Title: tgs1 – Probable diacyglycerol O-acyltransferase tgs1 in Mycobacterium tuberculosis

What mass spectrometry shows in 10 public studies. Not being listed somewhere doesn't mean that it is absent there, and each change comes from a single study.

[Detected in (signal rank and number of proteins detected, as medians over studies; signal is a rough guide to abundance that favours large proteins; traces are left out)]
* cultured cells; rank 240 of 2100 (10 studies, middle half 120 to 440)

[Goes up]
* Mycobacterium tuberculosis H37Rv cultured in Middlebrook 7H9 broth; DETA/NO (20 h) vs untreated: 2× (n=3)

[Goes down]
* Mycobacterium tuberculosis H37Ra cells grown in 7H9 medium with OADC; corramycin (0.125x MIC, 5 d) vs DMSO: 3.7× (n=4)
* cell lysate of Mycobacterium tuberculosis clinical isolate S169 cultures; acid stress pH 4.5 vs pH 6.5: 38× (n=3)
* cell pellets of Mycobacterium tuberculosis cultures; streptomycin and telaprevir vs streptomycin alone: 1.6× (n=3)
* culture supernatant of Mycobacterium tuberculosis; streptomycin and telaprevir vs streptomycin alone: 1.7× (n=3)